Title: TCA cycle metabolites in human DIPG IV glioma cells given alpha-ketoglutarate in place of glutamine

DIPG IV, an H3 K27M-mutant diffuse intrinsic pontine glioma cell line, was grown in glutamine-free medium supplemented with alpha-ketoglutarate and compared with cells in regular glutamine-containing medium. Alpha-ketoglutarate is the TCA cycle intermediate that glutamine normally provides, and it was reported to rescue the survival of these cells after glutamine withdrawal. Cell extracts were measured by GC-MS.

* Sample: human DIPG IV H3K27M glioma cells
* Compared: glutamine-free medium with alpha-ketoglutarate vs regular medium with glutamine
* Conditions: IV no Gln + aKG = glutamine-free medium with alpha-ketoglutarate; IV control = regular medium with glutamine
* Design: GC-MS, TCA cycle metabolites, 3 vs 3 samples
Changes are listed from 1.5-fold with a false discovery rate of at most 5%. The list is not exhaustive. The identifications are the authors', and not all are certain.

Of 11 compounds compared, none was higher and 2 lower in “IV no Gln + aKG” than in “IV control”.

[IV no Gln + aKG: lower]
Aspartic acid: 11-fold, 3/3 agree; Glutamic acid: 3.6-fold, 3/3 agree.

Even with alpha-ketoglutarate supplied, aspartate and glutamate remain well below their levels in glutamine-containing medium. The supplement therefore does not fully restore the amino acids that normally derive from glutamine.